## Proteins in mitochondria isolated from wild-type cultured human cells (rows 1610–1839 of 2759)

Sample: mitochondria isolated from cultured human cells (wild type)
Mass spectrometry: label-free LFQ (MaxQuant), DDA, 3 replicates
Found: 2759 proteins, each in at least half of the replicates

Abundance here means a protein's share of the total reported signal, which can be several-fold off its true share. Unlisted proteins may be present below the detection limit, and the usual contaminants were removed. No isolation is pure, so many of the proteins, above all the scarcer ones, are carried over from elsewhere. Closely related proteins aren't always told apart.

Gene	Protein id	Protein name	Abundance (ppm)
OTUB1	Q96FW1	Ubiquitin thioesterase OTUB1	57
YY1	P25490	Transcriptional repressor protein YY1	56
SFXN2	Q96NB2	Sideroflexin-2	56
PDK1	Q15118	[Pyruvate dehydrogenase (acetyl-transferring)] kinase isozyme 1, mitochondrial	56
MXRA7	P84157	Matrix-remodeling-associated protein 7	56
CNPY3	Q9BT09	Protein canopy homolog 3	56
DRG1	Q9Y295	Developmentally-regulated GTP-binding protein 1	56
POLG2	Q9UHN1	DNA polymerase subunit gamma-2	56
PDCD11	Q14690	Protein RRP5 homolog	56
COQ6	Q9Y2Z9	Ubiquinone biosynthesis monooxygenase COQ6, mitochondrial	56
AP1B1	Q10567	AP-1 complex subunit beta-1	56
SLC30A1	Q9Y6M5	Proton-coupled zinc antiporter SLC30A1	56
BRIX1	Q8TDN6	Ribosome biogenesis protein BRX1 homolog	56
SPTLC2	O15270	Serine palmitoyltransferase 2	56
ATIC	P31939	Bifunctional purine biosynthesis protein ATIC	56
SRRT	Q9BXP5	Serrate RNA effector molecule homolog	56
PSMC5	P62195	26S proteasome regulatory subunit 8	55
ITGA6	P23229	Integrin alpha-6	55
BOLA3	Q53S33	BolA-like protein 3	55
ABHD11	Q8NFV4	sn-1-specific diacylglycerol lipase ABHD11	55
GPAM	Q9HCL2	Glycerol-3-phosphate acyltransferase 1, mitochondrial	55
NAPG	Q99747	Gamma-soluble NSF attachment protein	55
IK	Q13123	Protein Red	55
NOTCH2	Q04721	Neurogenic locus notch homolog protein 2	55
PTPN11	Q06124	Tyrosine-protein phosphatase non-receptor type 11	55
SCML2	Q9UQR0	Sex comb on midleg-like protein 2	55
NDUFS4	O43181	NADH dehydrogenase [ubiquinone] iron-sulfur protein 4, mitochondrial	55
EPPK1	P58107	Epiplakin	54
NUP35	Q8NFH5	Nucleoporin NUP35	54
FAM98B	Q52LJ0	Protein FAM98B	54
BAK1	Q16611	Bcl-2 homologous antagonist/killer	54
HINT3	Q9NQE9	Adenosine 5'-monophosphoramidase HINT3	54
DPM3	Q9P2X0	Dolichol-phosphate mannosyltransferase subunit 3	54
ATP6V0A1	Q93050	V-type proton ATPase 116 kDa subunit a 1	54
PODXL	O00592	Podocalyxin	54
SNRPA	P09012	U1 small nuclear ribonucleoprotein A	54
SGPL1	O95470	Sphingosine-1-phosphate lyase 1	54
AIMP2	Q13155	Aminoacyl tRNA synthase complex-interacting multifunctional protein 2	54
RNF2	Q99496	E3 ubiquitin-protein ligase RING2	53
CSNK2A1/CSNK2A3	P68400	Casein kinase II subunit alpha	53
EIF3M	Q7L2H7	Eukaryotic translation initiation factor 3 subunit M	53
FARSA	Q9Y285	Phenylalanine--tRNA ligase alpha subunit	53
BID	P55957	BH3-interacting domain death agonist	53
RFC4	P35249	Replication factor C subunit 4	53
LAMTOR3	Q9UHA4	Ragulator complex protein LAMTOR3	53
ATP6AP1	Q15904	V-type proton ATPase subunit S1	53
UFC1	Q9Y3C8	Ubiquitin-fold modifier-conjugating enzyme 1	53
POGLUT3	Q7Z4H8	Protein O-glucosyltransferase 3	53
RPS24	P62847	Small ribosomal subunit protein eS24	53
DDX28	Q9NUL7	Probable ATP-dependent RNA helicase DDX28	53
GABARAPL2	P60520	Gamma-aminobutyric acid receptor-associated protein-like 2	53
ENDOG	Q14249	Endonuclease G, mitochondrial	53
RPS23	P62266	Small ribosomal subunit protein uS12	53
AKAP12	Q02952	A-kinase anchor protein 12	53
HARS1	P12081	Histidine--tRNA ligase, cytoplasmic	53
GLYR1	Q49A26	Cytokine-like nuclear factor N-PAC	53
GRHPR	Q9UBQ7	Glyoxylate reductase/hydroxypyruvate reductase	53
VPS29	Q9UBQ0	Vacuolar protein sorting-associated protein 29	53
COA5	Q86WW8	Cytochrome c oxidase assembly factor 5	53
RAD21	O60216	Double-strand-break repair protein rad21 homolog	53
NOA1	Q8NC60	Nitric oxide-associated protein 1	53
TMEM165	Q9HC07	Putative divalent cation/proton antiporter TMEM165	53
DENR	O43583	Density-regulated protein	53
WDR82	Q6UXN9	WD repeat-containing protein 82	52
ADPGK	Q9BRR6	ADP-dependent glucokinase	52
LRRC40	Q9H9A6	Leucine-rich repeat-containing protein 40	52
DBNL	Q9UJU6	Drebrin-like protein	52
AMOT	Q4VCS5	Angiomotin	52
ZFPL1	O95159	Zinc finger protein-like 1	52
DDX18	Q9NVP1	ATP-dependent RNA helicase DDX18	52
LARP4	Q71RC2	La-related protein 4	52
LACTB	P83111	Serine beta-lactamase-like protein LACTB, mitochondrial	52
AP3B1	O00203	AP-3 complex subunit beta-1	52
TRUB2	O95900	Pseudouridylate synthase TRUB2, mitochondrial	52
RAVER1	Q8IY67	Ribonucleoprotein PTB-binding 1	52
UPF1	Q92900	Regulator of nonsense transcripts 1	52
DHCR24	Q15392	Delta(24)-sterol reductase	52
SATB2	Q9UPW6	DNA-binding protein SATB2	51
MTX3	Q5HYI7	Metaxin-3	51
PRRC2C	Q9Y520	Protein PRRC2C	51
TMX2	Q9Y320	Thioredoxin-related transmembrane protein 2	51
ALDOC	P09972	Fructose-bisphosphate aldolase C	51
SMARCD1	Q96GM5	SWI/SNF-related matrix-associated actin-dependent regulator of chromatin subfamily D member 1	51
PSMA7/PSMA8	O14818	Proteasome subunit alpha type-7	51
ELOC	Q15369	Elongin-C	51
GOLGA5	Q8TBA6	Golgin subfamily A member 5	51
TIMM17A	Q99595	Mitochondrial import inner membrane translocase subunit Tim17-A	51
RFC3	P40938	Replication factor C subunit 3	51
PRPF6	O94906	Pre-mRNA-processing factor 6	51
MYDGF	Q969H8	Myeloid-derived growth factor	51
UBQLN1	Q9UMX0	Ubiquilin-1	51
REPS1	Q96D71	RalBP1-associated Eps domain-containing protein 1	51
CASP7	P55210	Caspase-7	50
EIF3G	O75821	Eukaryotic translation initiation factor 3 subunit G	50
ISCA1	Q9BUE6	Iron-sulfur cluster assembly 1 homolog, mitochondrial	50
CAPZA2	P47755	F-actin-capping protein subunit alpha-2	50
EIF4H	Q15056	Eukaryotic translation initiation factor 4H	50
UBE2G2	P60604	Ubiquitin-conjugating enzyme E2 G2	50
MBLAC2	Q68D91	Acyl-coenzyme A thioesterase MBLAC2	50
HEBP1	Q9NRV9	Heme-binding protein 1	50
PFKL	P17858	ATP-dependent 6-phosphofructokinase, liver type	50
GM2A	P17900	Ganglioside GM2 activator	50
MAPK1	P28482	Mitogen-activated protein kinase 1	50
COPG1	Q9Y678	Coatomer subunit gamma-1	49
RARS2	Q5T160	Probable arginine--tRNA ligase, mitochondrial	49
ELMOD2	Q8IZ81	ELMO domain-containing protein 2	49
ISYNA1	Q9NPH2	Inositol-3-phosphate synthase 1	49
DMAC1	Q96GE9	Distal membrane-arm assembly complex protein 1	49
PSAT1	Q9Y617	Phosphoserine aminotransferase	49
PRPF40A	O75400	Pre-mRNA-processing factor 40 homolog A	49
CDK2	P24941	Cyclin-dependent kinase 2	49
ARPC3	O15145	Actin-related protein 2/3 complex subunit 3	49
B3GAT3	O94766	Galactosylgalactosylxylosylprotein 3-beta-glucuronosyltransferase 3	49
DDX46	Q7L014	Probable ATP-dependent RNA helicase DDX46	49
FNDC3A	Q9Y2H6	Fibronectin type-III domain-containing protein 3A	49
NDUFA11	Q86Y39	NADH dehydrogenase [ubiquinone] 1 alpha subcomplex subunit 11	48
NUP107	P57740	Nuclear pore complex protein Nup107	48
USP7	Q93009	Ubiquitin carboxyl-terminal hydrolase 7	48
ADISSP	Q9GZN8	Adipose-secreted signaling protein	48
TPP1	O14773	Tripeptidyl-peptidase 1	48
ATP6AP2	O75787	Renin receptor	48
COQ5	Q5HYK3	2-methoxy-6-polyprenyl-1,4-benzoquinol methylase, mitochondrial	48
CSTF2	P33240	Cleavage stimulation factor subunit 2	48
NAA10	P41227	N-alpha-acetyltransferase 10	48
RCC1L	Q96I51	RCC1-like G exchanging factor-like protein	48
CAB39	Q9Y376	Calcium-binding protein 39	48
PTPRG	P23470	Receptor-type tyrosine-protein phosphatase gamma	48
ORC3	Q9UBD5	Origin recognition complex subunit 3	47
HDHD3	Q9BSH5	Haloacid dehalogenase-like hydrolase domain-containing protein 3	47
HIP1	O00291	Huntingtin-interacting protein 1	47
PPP5C	P53041	Serine/threonine-protein phosphatase 5	47
MRPS21	P82921	Small ribosomal subunit protein bS21m	47
TWNK	Q96RR1	Twinkle mtDNA helicase	47
CD44	P16070	CD44 antigen	47
RPUSD3	Q6P087	Mitochondrial mRNA pseudouridine synthase RPUSD3	47
RFC1	P35251	Replication factor C subunit 1	47
UFSP2	Q9NUQ7	Ufm1-specific protease 2	47
RDH14	Q9HBH5	Retinol dehydrogenase 14	46
FTL	P02792	Ferritin light chain	46
SLC1A3	P43003	Excitatory amino acid transporter 1	46
METAP2	P50579	Methionine aminopeptidase 2	46
SPCS3	P61009	Signal peptidase complex subunit 3	46
CHORDC1	Q9UHD1	Cysteine and histidine-rich domain-containing protein 1	46
DHRS4	Q9BTZ2	Dehydrogenase/reductase SDR family member 4	46
USP39	Q53GS9	Ubiquitin carboxyl-terminal hydrolase 39	46
CD99L2	Q8TCZ2	CD99 antigen-like protein 2	46
WDR43	Q15061	WD repeat-containing protein 43	46
UBE2K	P61086	Ubiquitin-conjugating enzyme E2 K	46
BOLA2	Q9H3K6	BolA-like protein 2	46
LSR	Q86X29	Lipolysis-stimulated lipoprotein receptor	46
SRRM2	Q9UQ35	Serine/arginine repetitive matrix protein 2	46
ATP6V1H	Q9UI12	V-type proton ATPase subunit H	46
SLC4A2	P04920	Anion exchange protein 2	46
SPART	Q8N0X7	Spartin	46
TEFM	Q96QE5	Transcription elongation factor, mitochondrial	46
DPYSL3	Q14195	Dihydropyrimidinase-related protein 3	46
DEGS1	O15121	Sphingolipid delta(4)-desaturase DES1	46
COQ3	Q9NZJ6	Ubiquinone biosynthesis O-methyltransferase, mitochondrial	45
ALG6	Q9Y672	Dolichyl pyrophosphate Man9GlcNAc2 alpha-1,3-glucosyltransferase	45
MFN1	Q8IWA4	Mitofusin-1	45
TSPAN3	O60637	Tetraspanin-3	45
SNX9	Q9Y5X1	Sorting nexin-9	45
AP1G1	O43747	AP-1 complex subunit gamma-1	45
ARL6IP5	O75915	PRA1 family protein 3	45
PSPC1	Q8WXF1	Paraspeckle component 1	45
GRB2	P62993	Growth factor receptor-bound protein 2	45
NARS1	O43776	Asparagine--tRNA ligase, cytoplasmic	45
OSBPL9	Q96SU4	Oxysterol-binding protein-related protein 9	45
TOMM34	Q15785	Mitochondrial import receptor subunit TOM34	44
NUP85	Q9BW27	Nuclear pore complex protein Nup85	44
RAB4A	P20338	Ras-related protein Rab-4A	44
CUL1	Q13616	Cullin-1	44
NLRX1	Q86UT6	NLR family member X1	44
YKT6	O15498	Synaptobrevin homolog YKT6	44
NDUFAF7	Q7L592	Protein arginine methyltransferase NDUFAF7, mitochondrial	44
MAPRE2	Q15555	Microtubule-associated protein RP/EB family member 2	44
TIPRL	O75663	TIP41-like protein	44
BTF3	P20290	Transcription factor BTF3	44
CNOT1	A5YKK6	CCR4-NOT transcription complex subunit 1	44
ACACA	Q13085	Acetyl-CoA carboxylase 1	44
RPA1	P27694	Replication protein A 70 kDa DNA-binding subunit	44
FANCI	Q9NVI1	Fanconi anemia group I protein	43
F11R	Q9Y624	Junctional adhesion molecule A	43
STXBP1	P61764	Syntaxin-binding protein 1	43
RBM25	P49756	RNA-binding protein 25	43
SULT1A1/SULT1A2/SULT1A4/…	P50225	Sulfotransferase 1A1	43
ZNF638	Q14966	Zinc finger protein 638	43
ATP2B4	P23634	Plasma membrane calcium-transporting ATPase 4	43
PPP2R2A/PPP2R2D	P63151	Serine/threonine-protein phosphatase 2A 55 kDa regulatory subunit B alpha isoform	43
NAT10	Q9H0A0	RNA cytidine acetyltransferase	43
KPNA6/KPNA5	O60684	Importin subunit alpha-7	43
ADGRE5	P48960	Adhesion G protein-coupled receptor E5	43
SH3GLB1	Q9Y371	Endophilin-B1	43
MOV10	Q9HCE1	Helicase MOV-10	43
WARS2	Q9UGM6	Tryptophan--tRNA ligase, mitochondrial	43
CDC42BPA	Q5VT25	Serine/threonine-protein kinase MRCK alpha	43
PES1	O00541	Pescadillo homolog	43
TAPT1	Q6NXT6	Transmembrane anterior posterior transformation protein 1 homolog	43
ERGIC3	Q9Y282	Endoplasmic reticulum-Golgi intermediate compartment protein 3	43
WBP11	Q9Y2W2	WW domain-binding protein 11	43
SPCS1	Q9Y6A9	Signal peptidase complex subunit 1	43
SMARCC1	Q92922	SWI/SNF complex subunit SMARCC1	42
PRMT1	Q99873	Protein arginine N-methyltransferase 1	42
TMEM192	Q8IY95	Transmembrane protein 192	42
LANCL1	O43813	Glutathione S-transferase LANCL1	42
IRF2BP2	Q7Z5L9	Interferon regulatory factor 2-binding protein 2	42
AP2S1	P53680	AP-2 complex subunit sigma	42
YIPF5	Q969M3	Protein YIPF5	42
RPL38	P63173	Large ribosomal subunit protein eL38	42
PSMD6	Q15008	26S proteasome non-ATPase regulatory subunit 6	42
CAVIN1	Q6NZI2	Caveolae-associated protein 1	42
XRN2	Q9H0D6	5'-3' exoribonuclease 2	42
TRIM25	Q14258	E3 ubiquitin/ISG15 ligase TRIM25	42
TMEM65	Q6PI78	Transmembrane protein 65	42
SMARCD2	Q92925	SWI/SNF-related matrix-associated actin-dependent regulator of chromatin subfamily D member 2	42
CHP1	Q99653	Calcineurin B homologous protein 1	42
EARS2	Q5JPH6	Nondiscriminating glutamyl-tRNA synthetase EARS2, mitochondrial	41
EIF6	P56537	Eukaryotic translation initiation factor 6	41
CPNE3	O75131	Copine-3	41
WDR5	P61964	WD repeat-containing protein 5	41
CUL3	Q13618	Cullin-3	41
LEMD3	Q9Y2U8	Inner nuclear membrane protein Man1	41
MMGT1	Q8N4V1	ER membrane protein complex subunit 5	41
MRTO4	Q9UKD2	mRNA turnover protein 4 homolog	41
MECP2	P51608	Methyl-CpG-binding protein 2	41
ASH2L	Q9UBL3	Set1/Ash2 histone methyltransferase complex subunit ASH2	41
MSH3	P20585	DNA mismatch repair protein Msh3	41
SMIM20	Q8N5G0	Small integral membrane protein 20	40
MSRB2	Q9Y3D2	Methionine-R-sulfoxide reductase B2, mitochondrial	40
CUX1	P39880	Homeobox protein cut-like 1	40